Danio rerio trap1 (Heat shock protein 75 kDa, mitochondrial)

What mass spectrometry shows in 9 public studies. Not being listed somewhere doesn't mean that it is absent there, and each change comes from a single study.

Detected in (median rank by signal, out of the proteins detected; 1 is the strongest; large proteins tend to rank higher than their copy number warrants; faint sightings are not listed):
- embryo	no. 310 of 2700 (2 studies, 160 to 450)
- sperm	no. 470 of 4700 (1 study)
- PAC2 cells	no. 880 of 6400 (1 study)
- liver	no. 820 of 5200 (1 study)
- larval trunk	no. 1400 of 5700 (1 study)
- larva	no. 1800 of 6000 (1 study)
- eye	no. 1600 of 2700 (1 study)
- endothelial cells	no. 1400 of 2000 (1 study)

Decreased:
- zebrafish PAC2 embryonic cell line cultured cells | day 28 (late stationary phase) vs day 4 (early exponential phase) | 1.6x (n=3)
- zebrafish PAC2 embryonic cell line cultured cells | day 18 (early stationary phase) vs day 7 (mid-exponential phase) | 1.7x (n=3)